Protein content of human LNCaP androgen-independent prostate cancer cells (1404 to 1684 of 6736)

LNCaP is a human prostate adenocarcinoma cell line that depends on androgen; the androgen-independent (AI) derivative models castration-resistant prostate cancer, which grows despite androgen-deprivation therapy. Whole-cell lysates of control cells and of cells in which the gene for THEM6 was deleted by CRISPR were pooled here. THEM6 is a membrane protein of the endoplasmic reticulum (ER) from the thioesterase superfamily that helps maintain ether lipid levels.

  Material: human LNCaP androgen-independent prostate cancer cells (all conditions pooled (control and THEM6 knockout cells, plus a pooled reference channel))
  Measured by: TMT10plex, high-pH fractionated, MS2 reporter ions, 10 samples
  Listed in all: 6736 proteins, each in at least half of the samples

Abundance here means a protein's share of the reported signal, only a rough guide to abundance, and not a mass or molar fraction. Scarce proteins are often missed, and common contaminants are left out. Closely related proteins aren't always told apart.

{"gene_name": "MRPL1", "amount (ppm)": 100}
{"gene_name": "HSD17B12", "amount (ppm)": 100}
{"gene_name": "CDC27", "amount (ppm)": 100}
{"gene_name": "COX6C", "amount (ppm)": 100}
{"gene_name": "BAIAP2L1", "amount (ppm)": 100}
{"gene_name": "GNS", "amount (ppm)": 100}
{"gene_name": "RAP1A", "amount (ppm)": 100}
{"gene_name": "DDX24", "amount (ppm)": 100}
{"gene_name": "MACROH2A2", "amount (ppm)": 100}
{"gene_name": "PREB", "amount (ppm)": 100}
{"gene_name": "QRICH1", "amount (ppm)": 100}
{"gene_name": "RSU1", "amount (ppm)": 100}
{"gene_name": "TST", "amount (ppm)": 100}
{"gene_name": "EEFSEC", "amount (ppm)": 100}
{"gene_name": "THUMPD3", "amount (ppm)": 100}
{"gene_name": "CUL2", "amount (ppm)": 100}
{"gene_name": "PIP4K2C", "amount (ppm)": 100}
{"gene_name": "SPCS2", "amount (ppm)": 100}
{"gene_name": "DDX19A/DDX19B", "amount (ppm)": 100}
{"gene_name": "ARFGAP1", "amount (ppm)": 100}
{"gene_name": "UBA6", "amount (ppm)": 100}
{"gene_name": "CWC22", "amount (ppm)": 100}
{"gene_name": "STXBP2", "amount (ppm)": 100}
{"gene_name": "TRMT5", "amount (ppm)": 100}
{"gene_name": "NHSL3", "amount (ppm)": 100}
{"gene_name": "OXSR1", "amount (ppm)": 100}
{"gene_name": "HNRNPH3", "amount (ppm)": 100}
{"gene_name": "MTHFD2L", "amount (ppm)": 100}
{"gene_name": "FAF2", "amount (ppm)": 100}
{"gene_name": "SAP18", "amount (ppm)": 100}
{"gene_name": "UBE3A", "amount (ppm)": 100}
{"gene_name": "SNRPA", "amount (ppm)": 100}
{"gene_name": "EXOC1", "amount (ppm)": 100}
{"gene_name": "THUMPD1", "amount (ppm)": 100}
{"gene_name": "SEH1L", "amount (ppm)": 100}
{"gene_name": "NOP14", "amount (ppm)": 100}
{"gene_name": "GOLGA4", "amount (ppm)": 100}
{"gene_name": "MAN2B1", "amount (ppm)": 100}
{"gene_name": "RAB5B", "amount (ppm)": 100}
{"gene_name": "TXNDC17", "amount (ppm)": 100}
{"gene_name": "RABGGTA", "amount (ppm)": 100}
{"gene_name": "UQCRQ", "amount (ppm)": 100}
{"gene_name": "ELOA", "amount (ppm)": 100}
{"gene_name": "ZC3H18", "amount (ppm)": 100}
{"gene_name": "CHMP2A", "amount (ppm)": 100}
{"gene_name": "TBCD", "amount (ppm)": 100}
{"gene_name": "GTF3C2", "amount (ppm)": 100}
{"gene_name": "PAPOLA", "amount (ppm)": 99}
{"gene_name": "EIF4G3", "amount (ppm)": 99}
{"gene_name": "ADH5", "amount (ppm)": 99}
{"gene_name": "GALK2", "amount (ppm)": 99}
{"gene_name": "DTX3L", "amount (ppm)": 99}
{"gene_name": "ATP5F1D", "amount (ppm)": 99}
{"gene_name": "XPO4", "amount (ppm)": 99}
{"gene_name": "MTPAP", "amount (ppm)": 99}
{"gene_name": "RALB", "amount (ppm)": 99}
{"gene_name": "COPG2", "amount (ppm)": 99}
{"gene_name": "UTP14A", "amount (ppm)": 99}
{"gene_name": "POLR1B", "amount (ppm)": 99}
{"gene_name": "ALDH3A2", "amount (ppm)": 99}
{"gene_name": "UBE2V2", "amount (ppm)": 98}
{"gene_name": "STX17", "amount (ppm)": 98}
{"gene_name": "TTLL12", "amount (ppm)": 98}
{"gene_name": "MAPK1", "amount (ppm)": 98}
{"gene_name": "MRRF", "amount (ppm)": 98}
{"gene_name": "TSR1", "amount (ppm)": 98}
{"gene_name": "UBE3C", "amount (ppm)": 98}
{"gene_name": "PPP2CB", "amount (ppm)": 98}
{"gene_name": "NELFB", "amount (ppm)": 98}
{"gene_name": "AKR7A2", "amount (ppm)": 98}
{"gene_name": "PRKD1", "amount (ppm)": 97}
{"gene_name": "HIP1", "amount (ppm)": 97}
{"gene_name": "SYAP1", "amount (ppm)": 97}
{"gene_name": "NCAPH", "amount (ppm)": 97}
{"gene_name": "POLR1E", "amount (ppm)": 97}
{"gene_name": "PAK4", "amount (ppm)": 97}
{"gene_name": "TRMT6", "amount (ppm)": 97}
{"gene_name": "NDUFAF2", "amount (ppm)": 97}
{"gene_name": "PBK", "amount (ppm)": 97}
{"gene_name": "EPS8L2", "amount (ppm)": 97}
{"gene_name": "UACA", "amount (ppm)": 96}
{"gene_name": "GPHN", "amount (ppm)": 96}
{"gene_name": "NAPRT", "amount (ppm)": 96}
{"gene_name": "STK26", "amount (ppm)": 96}
{"gene_name": "NCBP3", "amount (ppm)": 96}
{"gene_name": "GGH", "amount (ppm)": 96}
{"gene_name": "EXOC7", "amount (ppm)": 96}
{"gene_name": "GMDS", "amount (ppm)": 96}
{"gene_name": "RRP9", "amount (ppm)": 96}
{"gene_name": "SUCLA2", "amount (ppm)": 96}
{"gene_name": "HNRNPUL1", "amount (ppm)": 95}
{"gene_name": "NEK9", "amount (ppm)": 95}
{"gene_name": "PDCD4", "amount (ppm)": 95}
{"gene_name": "TMEM14C", "amount (ppm)": 95}
{"gene_name": "TBC1D5", "amount (ppm)": 95}
{"gene_name": "AP3D1", "amount (ppm)": 95}
{"gene_name": "ARHGAP35", "amount (ppm)": 95}
{"gene_name": "FADS2", "amount (ppm)": 95}
{"gene_name": "DCAF1", "amount (ppm)": 95}
{"gene_name": "MTHFD2", "amount (ppm)": 95}
{"gene_name": "EFHD2", "amount (ppm)": 95}
{"gene_name": "LSM7", "amount (ppm)": 94}
{"gene_name": "BRD4", "amount (ppm)": 94}
{"gene_name": "PTPMT1", "amount (ppm)": 94}
{"gene_name": "PAFAH1B1", "amount (ppm)": 94}
{"gene_name": "MRPS34", "amount (ppm)": 94}
{"gene_name": "MRPL20", "amount (ppm)": 94}
{"gene_name": "SNRPG/SNRPGP15", "amount (ppm)": 94}
{"gene_name": "UBE2O", "amount (ppm)": 94}
{"gene_name": "PLCB4", "amount (ppm)": 94}
{"gene_name": "LSG1", "amount (ppm)": 94}
{"gene_name": "BANF1", "amount (ppm)": 94}
{"gene_name": "RPRD2", "amount (ppm)": 94}
{"gene_name": "WDR36", "amount (ppm)": 94}
{"gene_name": "KRR1", "amount (ppm)": 94}
{"gene_name": "PRMT3", "amount (ppm)": 94}
{"gene_name": "SLC12A2", "amount (ppm)": 94}
{"gene_name": "ISOC1", "amount (ppm)": 94}
{"gene_name": "NCLN", "amount (ppm)": 94}
{"gene_name": "PCDH7", "amount (ppm)": 93}
{"gene_name": "DDX11/DDX12P/DDX11L8", "amount (ppm)": 93}
{"gene_name": "CSTF2", "amount (ppm)": 93}
{"gene_name": "TARS2", "amount (ppm)": 93}
{"gene_name": "GRHL2", "amount (ppm)": 93}
{"gene_name": "BOD1L1", "amount (ppm)": 93}
{"gene_name": "NFU1", "amount (ppm)": 93}
{"gene_name": "TACC1", "amount (ppm)": 93}
{"gene_name": "DDX20", "amount (ppm)": 93}
{"gene_name": "HMMR", "amount (ppm)": 93}
{"gene_name": "CAST", "amount (ppm)": 93}
{"gene_name": "CTCF", "amount (ppm)": 93}
{"gene_name": "SH3BGRL3", "amount (ppm)": 93}
{"gene_name": "LUC7L3", "amount (ppm)": 93}
{"gene_name": "MFN2", "amount (ppm)": 93}
{"gene_name": "SLC25A24", "amount (ppm)": 92}
{"gene_name": "ADSL", "amount (ppm)": 92}
{"gene_name": "HDHD5", "amount (ppm)": 92}
{"gene_name": "ERCC6L", "amount (ppm)": 92}
{"gene_name": "GAK", "amount (ppm)": 92}
{"gene_name": "PSMD4", "amount (ppm)": 92}
{"gene_name": "ARHGEF16", "amount (ppm)": 92}
{"gene_name": "SRSF9", "amount (ppm)": 92}
{"gene_name": "ANKLE2", "amount (ppm)": 92}
{"gene_name": "IST1", "amount (ppm)": 92}
{"gene_name": "CHTF18", "amount (ppm)": 92}
{"gene_name": "VPS13A", "amount (ppm)": 92}
{"gene_name": "IWS1", "amount (ppm)": 92}
{"gene_name": "ZW10", "amount (ppm)": 92}
{"gene_name": "RBM3", "amount (ppm)": 91}
{"gene_name": "WDR44", "amount (ppm)": 91}
{"gene_name": "ATP1B3", "amount (ppm)": 91}
{"gene_name": "HSD17B8", "amount (ppm)": 91}
{"gene_name": "RAB13", "amount (ppm)": 91}
{"gene_name": "QNG1", "amount (ppm)": 91}
{"gene_name": "BPNT1", "amount (ppm)": 91}
{"gene_name": "TSPO", "amount (ppm)": 91}
{"gene_name": "MRI1", "amount (ppm)": 91}
{"gene_name": "WDR18", "amount (ppm)": 91}
{"gene_name": "CBR4", "amount (ppm)": 91}
{"gene_name": "IRF2BP1", "amount (ppm)": 91}
{"gene_name": "GRIPAP1", "amount (ppm)": 91}
{"gene_name": "EIF2B2", "amount (ppm)": 91}
{"gene_name": "CNP", "amount (ppm)": 91}
{"gene_name": "CIP2A", "amount (ppm)": 91}
{"gene_name": "STAT3", "amount (ppm)": 90}
{"gene_name": "MIPEP", "amount (ppm)": 90}
{"gene_name": "FOCAD", "amount (ppm)": 90}
{"gene_name": "PRMT1", "amount (ppm)": 90}
{"gene_name": "EXOC8", "amount (ppm)": 90}
{"gene_name": "FIP1L1", "amount (ppm)": 90}
{"gene_name": "SLFN5", "amount (ppm)": 90}
{"gene_name": "GDI1", "amount (ppm)": 90}
{"gene_name": "FKBP8", "amount (ppm)": 90}
{"gene_name": "SART1", "amount (ppm)": 90}
{"gene_name": "TOMM34", "amount (ppm)": 90}
{"gene_name": "NOL6", "amount (ppm)": 90}
{"gene_name": "TBC1D9B", "amount (ppm)": 90}
{"gene_name": "UTP4", "amount (ppm)": 89}
{"gene_name": "FTH1", "amount (ppm)": 89}
{"gene_name": "GNL1", "amount (ppm)": 89}
{"gene_name": "RRM2", "amount (ppm)": 89}
{"gene_name": "ZNF326", "amount (ppm)": 89}
{"gene_name": "GALNT3", "amount (ppm)": 89}
{"gene_name": "RRP1B", "amount (ppm)": 89}
{"gene_name": "DHFR", "amount (ppm)": 89}
{"gene_name": "DIABLO", "amount (ppm)": 89}
{"gene_name": "WRNIP1", "amount (ppm)": 89}
{"gene_name": "PDHB", "amount (ppm)": 89}
{"gene_name": "UTP11", "amount (ppm)": 89}
{"gene_name": "AQR", "amount (ppm)": 89}
{"gene_name": "ERLIN1", "amount (ppm)": 89}
{"gene_name": "GATAD2B", "amount (ppm)": 89}
{"gene_name": "CYB5R3", "amount (ppm)": 88}
{"gene_name": "TMX1", "amount (ppm)": 88}
{"gene_name": "NAA10", "amount (ppm)": 88}
{"gene_name": "MTA1", "amount (ppm)": 88}
{"gene_name": "MBNL1/MBNL2", "amount (ppm)": 88}
{"gene_name": "DAG1", "amount (ppm)": 88}
{"gene_name": "YTHDF2", "amount (ppm)": 88}
{"gene_name": "RBBP4", "amount (ppm)": 88}
{"gene_name": "RFC5", "amount (ppm)": 88}
{"gene_name": "PABPN1", "amount (ppm)": 88}
{"gene_name": "SH3BGRL", "amount (ppm)": 88}
{"gene_name": "SDAD1", "amount (ppm)": 88}
{"gene_name": "AR", "amount (ppm)": 88}
{"gene_name": "PRKAR1A", "amount (ppm)": 87}
{"gene_name": "GDAP1", "amount (ppm)": 87}
{"gene_name": "PTPN11", "amount (ppm)": 87}
{"gene_name": "AARSD1", "amount (ppm)": 87}
{"gene_name": "MRPL24", "amount (ppm)": 87}
{"gene_name": "FUCA2", "amount (ppm)": 87}
{"gene_name": "MRPL15", "amount (ppm)": 87}
{"gene_name": "SCAF11", "amount (ppm)": 87}
{"gene_name": "AGK", "amount (ppm)": 87}
{"gene_name": "GORASP2", "amount (ppm)": 87}
{"gene_name": "RPS6KA1", "amount (ppm)": 87}
{"gene_name": "AKAP1", "amount (ppm)": 87}
{"gene_name": "TIMM8B", "amount (ppm)": 87}
{"gene_name": "CIT", "amount (ppm)": 87}
{"gene_name": "NUCB1", "amount (ppm)": 87}
{"gene_name": "TCAF1", "amount (ppm)": 87}
{"gene_name": "TMCO1", "amount (ppm)": 86}
{"gene_name": "PPM1A", "amount (ppm)": 86}
{"gene_name": "TJP3", "amount (ppm)": 86}
{"gene_name": "TWF2", "amount (ppm)": 86}
{"gene_name": "CSRP1", "amount (ppm)": 86}
{"gene_name": "NDUFV2", "amount (ppm)": 86}
{"gene_name": "ENY2", "amount (ppm)": 86}
{"gene_name": "PWP2", "amount (ppm)": 86}
{"gene_name": "ROCK1", "amount (ppm)": 86}
{"gene_name": "NADK2", "amount (ppm)": 86}
{"gene_name": "OTOA", "amount (ppm)": 86}
{"gene_name": "SLC3A2", "amount (ppm)": 86}
{"gene_name": "ACSL3", "amount (ppm)": 86}
{"gene_name": "THYN1", "amount (ppm)": 86}
{"gene_name": "ZC2HC1A", "amount (ppm)": 86}
{"gene_name": "ACOT13", "amount (ppm)": 85}
{"gene_name": "ADD1", "amount (ppm)": 85}
{"gene_name": "BIRC6", "amount (ppm)": 85}
{"gene_name": "DOCK7", "amount (ppm)": 85}
{"gene_name": "SMU1", "amount (ppm)": 85}
{"gene_name": "AIMP1", "amount (ppm)": 85}
{"gene_name": "BOP1", "amount (ppm)": 85}
{"gene_name": "MON2", "amount (ppm)": 85}
{"gene_name": "CSNK2A1/CSNK2A3", "amount (ppm)": 85}
{"gene_name": "BRD2", "amount (ppm)": 85}
{"gene_name": "MRPS31", "amount (ppm)": 85}
{"gene_name": "BPTF", "amount (ppm)": 85}
{"gene_name": "MTRR", "amount (ppm)": 85}
{"gene_name": "WDR75", "amount (ppm)": 85}
{"gene_name": "DENR", "amount (ppm)": 85}
{"gene_name": "MRPL38", "amount (ppm)": 85}
{"gene_name": "LARP4", "amount (ppm)": 85}
{"gene_name": "NDRG3", "amount (ppm)": 85}
{"gene_name": "FUNDC2", "amount (ppm)": 84}
{"gene_name": "SNX5", "amount (ppm)": 84}
{"gene_name": "PAXX", "amount (ppm)": 84}
{"gene_name": "HEXA", "amount (ppm)": 84}
{"gene_name": "RAB3GAP2", "amount (ppm)": 84}
{"gene_name": "KDM1A", "amount (ppm)": 84}
{"gene_name": "SPECC1", "amount (ppm)": 84}
{"gene_name": "GRWD1", "amount (ppm)": 84}
{"gene_name": "RBM17", "amount (ppm)": 84}
{"gene_name": "SMPD4", "amount (ppm)": 84}
{"gene_name": "EPS15", "amount (ppm)": 84}
{"gene_name": "TMEM214", "amount (ppm)": 84}
{"gene_name": "PLRG1", "amount (ppm)": 84}
{"gene_name": "RNF213", "amount (ppm)": 84}
{"gene_name": "WBP11", "amount (ppm)": 83}
{"gene_name": "CAMSAP3", "amount (ppm)": 83}
{"gene_name": "ITGAV", "amount (ppm)": 83}
{"gene_name": "PSME4", "amount (ppm)": 83}
{"gene_name": "UBXN7", "amount (ppm)": 83}
{"gene_name": "PUM1", "amount (ppm)": 83}
{"gene_name": "CPSF7", "amount (ppm)": 83}
{"gene_name": "NT5DC2", "amount (ppm)": 83}
{"gene_name": "SMARCA4", "amount (ppm)": 83}
{"gene_name": "IPO11", "amount (ppm)": 83}
{"gene_name": "C19orf53", "amount (ppm)": 83}
{"gene_name": "OPLAH", "amount (ppm)": 83}
{"gene_name": "GABARAPL2", "amount (ppm)": 82}